dis3 (Exosome complex exonuclease dis3) in Schizosaccharomyces pombe

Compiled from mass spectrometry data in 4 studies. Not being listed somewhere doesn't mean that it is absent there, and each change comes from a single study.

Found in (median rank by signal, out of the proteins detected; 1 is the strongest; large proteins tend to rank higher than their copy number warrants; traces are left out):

- cultured cells	#1000 of 2400 (3 studies, 980 to 1600)

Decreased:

- thiamine (4 h, slp1 repression) vs 0 h [fission yeast p41-nmt1:slp1 cells grown in EMM]: 1.5× (n=4)
- thiamine (5 h, slp1 repression) vs 0 h [fission yeast p41-nmt1:slp1 cells grown in EMM]: 1.6× (n=4)
- thiamine (6 h, slp1 repression) vs 0 h [fission yeast p41-nmt1:slp1 cells grown in EMM]: 1.6× (n=4)
- phosphate-free medium for 8 h vs before starvation [Schizosaccharomyces pombe whole-cell lysates]: 1.3×